WIPF3 – WAS/WASL-interacting protein family member 3 in Homo sapiens [A6NGB9]

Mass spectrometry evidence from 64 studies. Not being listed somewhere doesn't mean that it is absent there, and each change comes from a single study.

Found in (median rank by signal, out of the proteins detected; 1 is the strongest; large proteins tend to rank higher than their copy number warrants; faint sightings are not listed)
- motor cortex — #520 of 3000 (1 study)
- CA1 region of hippocampus — #1200 of 5300 (1 study)
- hippocampus — #1200 of 4100 (4 studies, 770 to 1400)
- dorsolateral prefrontal cortex — #1200 of 2800 (1 study)
- entorhinal cortex — #2000 of 4800 (1 study)
- glomerulus — #1300 of 1800 (1 study)
- perirhinal cortex — #2200 of 4900 (1 study)
- cerebral organoids — #2500 of 5700 (2 studies)
- prefrontal cortex — #3100 of 8500 (1 study)
- cerebral cortex — #2500 of 5200 (2 studies, 2400 to 2500)
- HAP1 cells — #3100 of 7100 (8 studies, middle half 2900 to 3700)
- K562 cells — #3100 of 6200 (4 studies, 1900 to 5400)
- testis — #3100 of 5700 (1 study)
- hippocampal graft (Homo sapiens with Mus musculus) — #3600 of 7600 (1 study)
- skeletal muscle — #3200 of 5100 (1 study)
- dentate gyrus — #3100 of 4900 (1 study)
- intestinal organoid monolayers (Homo sapiens with microbial community) — #3900 of 6300 (1 study)
- jejunal enterocytes — #4000 of 6200 (1 study)
- intestinal organoid monolayers — #4100 of 6300 (1 study)
- cortical organoids — #4000 of 6100 (1 study)
- esophagus — #4100 of 6000 (1 study)
- white matter — #4500 of 6900 (1 study)
- SH-SY5Y cells — #5100 of 8600 (2 studies, 3800 to 6400)
- iPSC-derived dopaminergic neurons — #5200 of 8800 (1 study)
- HCT116 cells — #5200 of 8300 (4 studies, 3700 to 7400)
- Huh7 cells — #4800 of 7200 (1 study)
- trophectoderm-like cells — #5400 of 8600 (1 study)
- HEK293 cells — #6100 of 9000 (2 studies, 4600 to 7600)
- embryonic stem cells — #6200 of 8900 (1 study)

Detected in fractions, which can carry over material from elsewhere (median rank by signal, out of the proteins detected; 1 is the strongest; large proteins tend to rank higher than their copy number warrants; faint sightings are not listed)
- hippocampus, extracellular vesicles — #76 of 870 (1 study)
- hippocampus, RIPA buffer extract — #510 of 4200 (1 study)
- hippocampus, lysis buffer extract — #560 of 4300 (1 study)

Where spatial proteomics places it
- actin cytoskeleton, cytosol — HEK293 cells

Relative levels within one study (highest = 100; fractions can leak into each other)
- G-361 cells 100, SH-4 cells 45, SK-MEL-1 cells 11, A375 cells 2

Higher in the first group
- cortical organoids (IDMA medium) vs undifferentiated iPSCs [10-week cortical organoids differentiated from human induced pluripotent stem cells vs human induced pluripotent stem cells (UCLiOO017-A-1 line)]: 5.2× (n=3)
- cortical organoids (BrainPhys medium) vs undifferentiated iPSCs [10-week cortical organoids differentiated from human induced pluripotent stem cells vs human induced pluripotent stem cells (UCLiOO017-A-1 line)]: 3.1× (n=3)
- Q-VD-OPh vs DMSO vehicle [normal human epidermal keratinocytes cultured from neonatal foreskin]: 7.2× (n=3)
- COX6B1 knockout vs wild type [human HEK293 cells]: 1.9× (n=3)
- PHD2 and GSTP1 double knockout vs control [human HT29 colorectal cancer cells]: 1.9× (n=3)
- apical-out suspension culture vs Matrigel culture, both in differentiation medium for 6 days [human jejunal enteroids derived from adult stem cells]: 4.8× (n=4)
- day 120 vs day 40 in hSYN1::dTomato+ neurons [hSYN1::dTomato-positive cells FACS-sorted from telencephalic organoids grown from human H9 dual reporter stem cells]: 2.7× (n=3)
- compound T (48 h) vs DMSO [human PC3 cells]: 1.6× (n=3)
- differentiated vs undifferentiated, wild type [human SH-SY5Y neuroblastoma cells]: quantified only in Diff WT (n=3)
- early-onset Alzheimer's disease vs age-matched cognitively unimpaired younger controls [post-mortem middle temporal lobe grey matter from human donors]: 1.6× (n=11)

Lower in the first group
- embryoid body differentiation vs undifferentiated stem cells [embryoid bodies differentiated from human HS980 embryonic stem cells vs human HS980 embryonic stem cells]: 1.5× (n=3)
- p53 signature vs FOXJ1-negative epithelium [laser-microdissected epithelial cells from human fallopian tube lesions and high-grade serous carcinoma]: 6.6× (n=5)
- invasive carcinoma vs FOXJ1-negative epithelium [laser-microdissected epithelial cells from human fallopian tube lesions and high-grade serous carcinoma]: 3.4× (n=6)
- MG132 vs DMSO in complete medium [human HEK293T cells]: 1.5× (n=4)
- MLN4924 vs DMSO in complete medium [human HEK293T cells]: 1.6× (n=4)
- MG132 vs DMSO in cysteine-free medium [human HEK293T cells]: 1.9× (n=4)
- iPSC 201B7 vs parental dermal fibroblasts [human induced pluripotent stem cells 201B7 vs human dermal fibroblasts HDF1388 in culture]: 3.1× (n=3)
- day 17 of differentiation vs day 0 [human induced pluripotent stem cells differentiated into keratinocytes in culture]: quantified only in Day 0 (n=5)
- day 3 of neuronal differentiation vs undifferentiated iPSCs [human KOLF2.1J iPSCs differentiated into neurons in culture]: quantified only in day 0 (n=5)
- day 21 of neuronal differentiation vs undifferentiated iPSCs [human KOLF2.1J iPSCs differentiated into neurons in culture]: 1.7× (n=5)
- 2% DMSO vs N2B27 medium without DMSO [human naive pluripotent stem cells differentiated in 2D culture toward trophectoderm]: 1.6×

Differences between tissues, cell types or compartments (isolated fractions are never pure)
- density fraction 4 (endo-lysosomal-enriched EVs) vs fraction 1 (plasma membrane-enriched EVs) [extracellular vesicles isolated by density gradient from postmortem brain tissue of individuals with Alzheimer's disease]: 4.8× lower (n=8)
- isolated cerebral vessels vs bulk cortical tissue [cortical brain tissue of healthy adult humans]: quantified only in Bulk tissue (n=4)
- FOXJ1-positive vs FOXJ1-negative epithelium [laser-microdissected epithelial cells from human fallopian tube lesions and high-grade serous carcinoma]: 2.2× higher (n=25)

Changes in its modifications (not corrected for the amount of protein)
- K447 acetylation (A6NGB9): HDAC3 knockout with catalytically inactive HDAC3 vs wild type [human HAP1 cells]: 1.8× lower (n=3)
- K480 acetylation (A6NGB9): HDAC3 knockout with catalytically inactive HDAC3 vs wild type [human HAP1 cells]: 1.7× lower (n=3)
- S149 phosphorylation (A6NGB9): 10% serum (10 min) vs untreated [human MIA PaCa-2 cells]: 2.4× lower (n=4)
- S149 phosphorylation (A6NGB9): 4 days vs 0 min of differentiation [human pluripotent stem cells differentiating into cerebral organoids]: 1.5× higher (n=4)
- S149 phosphorylation (A6NGB9): 8 days vs 0 min of differentiation [human pluripotent stem cells differentiating into cerebral organoids]: 1.5× higher (n=4)
- S281 phosphorylation (A6NGB9): RICTOR shRNA vs scrambled shRNA, both not irradiated [human ACHN kidney cancer cells with RICTOR shRNA vs human ACHN kidney cancer cells with scrambled shRNA]: 5.2× higher (n=4)
- S281 phosphorylation (A6NGB9): RICTOR shRNA vs scrambled shRNA, both after ionizing irradiation [human ACHN kidney cancer cells with RICTOR shRNA vs human ACHN kidney cancer cells with scrambled shRNA]: 4.3× higher (n=4)
- S330 phosphorylation (A6NGB9): cisplatin for 24 h vs untreated, V5 control cells [human OVCAR5 ovarian cancer cells]: 2× higher (n=4)
- S330 phosphorylation (A6NGB9): cisplatin for 24 h vs untreated, V5-CT45 cells [human OVCAR5 ovarian cancer cells]: 1.9× higher (n=4)
- S383 phosphorylation (A6NGB9): Salmonella infection (30 min) vs uninfected [human HCT116 cells]: 3.5× higher (n=3)
- S383 phosphorylation (A6NGB9): Salmonella infection (2 h) vs uninfected [human HCT116 cells]: 2.7× higher (n=3)
- S383 phosphorylation (A6NGB9): 8 days vs 0 min of differentiation [human pluripotent stem cells differentiating into cerebral organoids]: 1.7× higher (n=4)